## Nucleoside diphosphate kinase homolog 7 (NME7), Homo sapiens [Q9Y5B8] (entries 1 to 192 of 385)

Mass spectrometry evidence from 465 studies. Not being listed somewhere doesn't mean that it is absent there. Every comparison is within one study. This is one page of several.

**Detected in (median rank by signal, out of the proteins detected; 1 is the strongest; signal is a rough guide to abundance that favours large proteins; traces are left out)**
  sperm: no. 480 of 2600 (9 studies, middle half 460 to 700)
  nasal epithelium ALI culture: no. 760 of 4300 (1 study)
  nasal epithelium ALI culture (Homo sapiens with Severe acute respiratory syndrome coronavirus 2): no. 840 of 4300 (1 study)
  small airway: no. 670 of 2600 (1 study)
  Flp-In 293 cells: no. 1200 of 7700 (1 study)
  giant cell tumor of bone cells: no. 1300 of 7000 (1 study)
  CHP-212 cells: no. 700 of 1900 (1 study)
  hematopoietic stem cells: no. 1000 of 3500 (1 study)
  OECM-1 cells: no. 1400 of 6700 (1 study)
  BLM cells: no. 1700 of 7700 (1 study)
  lung airway cells: no. 780 of 1500 (1 study)
  NCI-H1975 cells: no. 1900 of 7900 (1 study)
  osteosarcoma cells: no. 1800 of 7100 (1 study)
  LM2 cells: no. 1900 of 7400 (1 study)
  bronchoalveolar lavage fluid: no. 1300 of 3200 (2 studies, 1200 to 1300)
  QBI-293 cells: no. 1900 of 7000 (1 study)
  HEK293 Flp-In cells: no. 2100 of 8400 (1 study)
  honeycomb cyst airway: no. 1400 of 3500 (1 study)
  lymphoma cell lines: no. 2300 of 9100 (1 study)
  iPSC-derived dopaminergic neurons: no. 2300 of 8800 (1 study)
  air-liquid interface bronchial epithelial cultures (Homo sapiens with Rhinovirus C): no. 1100 of 1900 (1 study)
  semen: no. 1100 of 1800 (1 study)
  bone marrow mesenchymal stem cells: no. 2200 of 7100 (1 study)
  differentiated neurons: no. 1500 of 3200 (1 study)
  SK-MEL-147 cells: no. 2400 of 8000 (1 study)
  iPSC-derived midbrain progenitor cells: no. 2200 of 6700 (1 study)
  1321N1 cells: no. 2800 of 11000 (1 study)
  U2OS cells: no. 1900 of 5000 (19 studies, middle half 1200 to 2100)
  PSN1 cells: no. 2500 of 8900 (1 study)
  SaOS-2 cells: no. 2300 of 7000 (1 study)
  LX-2 cells: no. 2300 of 7300 (2 studies, 1600 to 3100)
  SK-MEL-28 cells: no. 2900 of 11000 (1 study)
  cholangiocytes: no. 2400 of 7500 (1 study)
  MDA-MB-231-LM2 cells: no. 2100 of 5600 (1 study)
  2-cell embryo: no. 2300 of 6100 (1 study)
  IMR-90 cells: no. 2600 of 7500 (1 study)
  GAMG cells: no. 2500 of 7000 (2 studies, 2400 to 2600)
  imBMEP-A cells: no. 1800 of 3500 (1 study)
  CD34+ hematopoietic stem/progenitor cells: no. 2600 of 7000 (1 study)
  MFM223 and MDA-MB-231 cells: no. 2600 of 6900 (1 study)
  mammary epithelial and breast cancer cell lines: no. 2000 of 4300 (1 study)
  osteoblasts: no. 2600 of 7100 (1 study)
  stem cell-derived cerebral organoids: no. 2300 of 5600 (1 study)
  DU145 cells: no. 2500 of 6200 (2 studies, 1800 to 3200)
  hTERT RPE-1 cells: no. 2800 of 7800 (2 studies, 2700 to 2900)
  prostate cancer cells: no. 3100 of 9600 (1 study)
  placenta barrier model: no. 2700 of 7000 (1 study)
  ERα-CALUX cells: no. 2200 of 4700 (1 study)
  HT-1080 cells: no. 2600 of 6600 (4 studies, 2500 to 3300)
  K029A cells: no. 2600 of 6300 (1 study)
  A431 cells: no. 3000 of 8000 (2 studies, 1900 to 4000)
  MDA-MB-231 cells: no. 2500 of 5600 (22 studies, middle half 2200 to 2700)
  JHOC-5 cells: no. 2800 of 6900 (2 studies, 2100 to 3400)
  MelJuSo cells: no. 2800 of 6700 (1 study)
  SNU-387 cells: no. 2700 of 6300 (2 studies, 2100 to 3300)
  DAOY cells: no. 2700 of 5900 (2 studies, 2500 to 2800)
  germinal vesicle oocytes: no. 2700 of 6000 (1 study)
  neural stem cells: no. 3200 of 8400 (2 studies, 2800 to 3700)
  Jurkat cells: no. 2900 of 6700 (12 studies, middle half 2400 to 3300)
  keratinocytes: no. 2300 of 4200 (3 studies, 630 to 2500)
  TIG-3 cells: no. 2900 of 6700 (1 study)
  SNU-423 cells: no. 2900 of 6600 (1 study)
  iPSC-derived neuronal cells: no. 3100 of 7600 (1 study)
  SK-N-BE(2) cells: no. 2900 of 6600 (2 studies, 2800 to 3000)
  PANC-1 cells: no. 3100 of 7200 (4 studies, 2700 to 4200)
  hippocampus: no. 2500 of 4800 (1 study)
  T-ALL cells: no. 3200 of 7500 (1 study)
  hESC-derived organoids: no. 3100 of 7200 (1 study)
  N/TERT keratinocytes: no. 2500 of 4700 (1 study)
  A673 cells: no. 2900 of 6300 (1 study)
  EA.hy926 cells: no. 3300 of 7900 (2 studies, 2700 to 3900)
  1BR3-hTERT cells: no. 3200 of 7400 (1 study)
  aortic endothelial cells: no. 3400 of 8600 (1 study)
  differentiated neural progenitor cells: no. 2900 of 5900 (1 study)
  pancreatic cancer cells: no. 3100 of 7000 (2 studies, 1900 to 4400)
  SW1990 cells: no. 3100 of 7000 (1 study)
  iPSC-derived astrocytes (Homo sapiens with JC polyomavirus): no. 3300 of 7600 (1 study)
  EBC-1 cells: no. 3200 of 7100 (1 study)
  lung adenocarcinoma cells: no. 3200 of 7100 (2 studies, 2300 to 4100)
  induced neurons: no. 3300 of 7600 (3 studies, 3100 to 3800)
  HPNE cells: no. 2700 of 4900 (1 study)
  cerebral organoids: no. 3200 of 7200 (4 studies, 2600 to 4100)
  SH-SY5Y cells: no. 3300 of 7500 (11 studies, middle half 2800 to 3600)
  brain endothelial cells: no. 3600 of 8500 (1 study)
  umbilical vein endothelial cells: no. 3000 of 5900 (2 studies, 2000 to 3900)
  kidney tubular epithelial cells: no. 3700 of 9200 (1 study)
  CD8+ CAR-T cells: no. 3100 of 6400 (1 study)
  mesenchymal stem cells: no. 3300 of 7200 (2 studies, 3100 to 3500)
  neural progenitor cells: no. 3400 of 7300 (3 studies, 2200 to 3400)
  Ishikawa cells: no. 3200 of 6800 (1 study)
  SK-N-BE(2) cells (Homo sapiens with Human alphaherpesvirus 3): no. 3000 of 5600 (1 study)
  NALM-6 cells: no. 3600 of 8100 (1 study)
  neuroblastoma cells: no. 2400 of 3800 (1 study)
  medulloblastoma tumor: no. 3600 of 8300 (1 study)
  choroid plexus organoids: no. 3100 of 6300 (1 study)
  OCI-Ly1 cells: no. 3500 of 7900 (1 study)
  iPSC-derived neural cells: no. 3600 of 8300 (1 study)
  A549-ACE2 cells (Homo sapiens with Severe acute respiratory syndrome-related coronavirus): no. 3000 of 5700 (1 study)
  A549-ACE2 cells (Homo sapiens with Severe acute respiratory syndrome coronavirus 2): no. 3000 of 5700 (1 study)
  iPSC-derived astrocytes: no. 3300 of 6900 (2 studies, 2100 to 4500)
  A-498 cells: no. 3400 of 7400 (1 study)
  U251 cells: no. 3300 of 6600 (2 studies, 2800 to 3800)
  blood platelets: no. 2600 of 4100 (1 study)
  NCI-H2030 cells: no. 3600 of 7900 (1 study)
  H9 embryonic stem cells: no. 2700 of 4600 (1 study)
  cultured breast cell line: no. 3400 of 6900 (1 study)
  UT-7 cells: no. 3100 of 5900 (1 study)
  blood outgrowth endothelial cells: no. 3700 of 8300 (1 study)
  BJ-5ta cells: no. 3200 of 6400 (1 study)
  HCCLM3 cells: no. 3100 of 5800 (1 study)
  kidney endothelial cells: no. 3800 of 8500 (1 study)
  EGI-1 cells: no. 3100 of 5800 (1 study)
  neurons: no. 3100 of 5800 (1 study)
  MNT-1 cells: no. 3100 of 5800 (2 studies, 2400 to 3900)
  double-positive cells: no. 3100 of 5800 (1 study)
  cardiac endothelial cells: no. 3800 of 8400 (1 study)
  pericytes: no. 3300 of 6500 (1 study)
  SK-OV-3 cells: no. 2900 of 4900 (1 study)
  TEX cells: no. 3400 of 6800 (1 study)
  KURAMOCHI cells: no. 3000 of 5100 (1 study)
  ES-2 cells: no. 2900 of 4800 (1 study)
  RPTEC/TERT1 cells: no. 2600 of 4000 (1 study)
  A375R cells: no. 3100 of 5600 (1 study)
  melanoma cells: no. 3600 of 7400 (1 study)
  HEK293T cells: no. 3500 of 7000 (22 studies, middle half 3000 to 4200)
  WM239A cells: no. 3500 of 7200 (1 study)
  A549 cells (Homo sapiens with Simian adenovirus Y25 with Severe acute respiratory syndrome coronavirus 2): no. 3300 of 6400 (1 study)
  SUM159PT cells: no. 3200 of 6000 (4 studies, 2900 to 4100)
  bronchial epithelial cells: no. 2800 of 4600 (2 studies, 2000 to 3700)
  mesangial cells: no. 3500 of 6800 (1 study)
  induced pluripotent stem cells: no. 3700 of 7800 (11 studies, middle half 3200 to 4300)
  A375 cells: no. 3400 of 6500 (8 studies, middle half 3000 to 3700)
  cortical organoids: no. 2700 of 4100 (2 studies, 2300 to 3200)
  AC16 cells (Homo sapiens with Severe acute respiratory syndrome coronavirus 2): no. 2800 of 4400 (1 study)
  medulloblastoma: no. 3700 of 7700 (2 studies, 3500 to 3900)
  dermal fibroblasts: no. 3400 of 6400 (3 studies, 2100 to 5400)
  HUVEC-CS cells: no. 3300 of 5900 (1 study)
  HFFF-TERT fibroblasts (Homo sapiens with Human betaherpesvirus 5): no. 3600 of 7000 (2 studies, 3100 to 4100)
  lung endothelial cells: no. 3900 of 8500 (1 study)
  HUVEC: no. 3700 of 7500 (4 studies, 3500 to 4200)
  NB1 cells: no. 3900 of 8300 (2 studies, 3800 to 4000)
  luminal progenitor cells: no. 3300 of 5800 (1 study)
  kidney: no. 2900 of 4500 (1 study)
  HFFF-TERT fibroblasts (Homo sapiens with human cytomegalovirus): no. 3300 of 5800 (1 study)
  MCF10A cells: no. 3700 of 7300 (4 studies, 3200 to 4400)
  anterior lens capsule: no. 3200 of 5500 (1 study)
  MOLT-4 cells: no. 3400 of 6100 (1 study)
  K562 cells: no. 3600 of 6900 (16 studies, middle half 3000 to 4000)
  Hep3B2.1-7 cells: no. 3500 of 6600 (1 study)
  D283 Med cells: no. 4300 of 9600 (1 study)
  LNCaP cells: no. 3500 of 6500 (4 studies, 2400 to 4000)
  ARPE-19 cells: no. 4000 of 8300 (1 study)
  SNU-C5 cells (Homo sapiens with Escherichia coli): no. 4200 of 9100 (1 study)
  THP-1 macrophages (Homo sapiens with Vaccinia virus): no. 3800 of 7200 (1 study)
  fibroblasts (Homo sapiens with Human betaherpesvirus 5): no. 3700 of 6900 (1 study)
  liver endothelial cells: no. 4100 of 8400 (1 study)
  Hs 578T cells: no. 3300 of 5500 (1 study)
  skin tumor: no. 3600 of 6500 (1 study)
  pericytes (Homo sapiens with Human immunodeficiency virus 1 with Severe acute respiratory syndrome coronavirus 2): no. 3600 of 6500 (1 study)
  Mast97 cells: no. 4200 of 8700 (1 study)
  brain microvascular endothelial cells: no. 3300 of 5300 (3 studies, 3200 to 4300)
  pancreas: no. 3600 of 6400 (1 study)
  glioblastoma cells: no. 4200 of 8700 (2 studies, 3900 to 4500)
  Merkel cell carcinoma xenograft tumor (Homo sapiens with Mus musculus): no. 4700 of 11000 (1 study)
  A549 cells: no. 3900 of 7400 (14 studies, middle half 3700 to 4500)
  Panc 10.05 cells: no. 3400 of 5500 (1 study)
  LM3 cells: no. 3300 of 5300 (1 study)
  DLD-1 cells: no. 4000 of 7800 (4 studies, 2600 to 4500)
  T cells: no. 3200 of 4800 (2 studies, 3100 to 3300)
  SNU-C5 cells: no. 4100 of 8000 (1 study)
  H1299 cells: no. 4000 of 7500 (2 studies, 3900 to 4000)
  HCT116 cells: no. 3800 of 6700 (16 studies, middle half 3400 to 4000)
  MM.1S cells: no. 4000 of 7600 (2 studies, 2300 to 5800)
  skin fibroblasts: no. 4000 of 7300 (2 studies, 2700 to 5300)
  breast: no. 4000 of 7300 (1 study)
  Calu-3 cells (Homo sapiens with Severe acute respiratory syndrome coronavirus 2): no. 4000 of 7400 (3 studies, 4000 to 5100)
  pericytes (Homo sapiens with Severe acute respiratory syndrome coronavirus 2): no. 3700 of 6500 (1 study)
  iPSC-derived neurons: no. 4200 of 8100 (3 studies, 4100 to 5200)
  iPSC-derived cortical neurons: no. 3400 of 5500 (2 studies, 2600 to 4300)
  HaCaT cells: no. 4300 of 8400 (3 studies, 3600 to 4400)
  PC-3 cells: no. 4100 of 7600 (3 studies, 2100 to 4100)
  embryonic stem cells: no. 4200 of 8100 (4 studies, 3600 to 6100)
  iPSC-derived cardiac cells: no. 3900 of 6800 (1 study)
  telencephalic organoids: no. 3600 of 5900 (1 study)
  HAP1 cells: no. 4000 of 7200 (8 studies, middle half 3100 to 4200)
  AC16 cells: no. 3800 of 6500 (2 studies, 3700 to 3900)
  HEK293 cells: no. 4000 of 7200 (22 studies, middle half 3400 to 4300)
  MDA-MB-468 cells: no. 4900 of 11000 (1 study)
  A549-ACE2 cells: no. 3400 of 5100 (1 study)
  THP-1 macrophages: no. 3500 of 5500 (3 studies, 3200 to 3700)
  testis: no. 3600 of 5700 (1 study)
  pleura: no. 3500 of 5500 (1 study)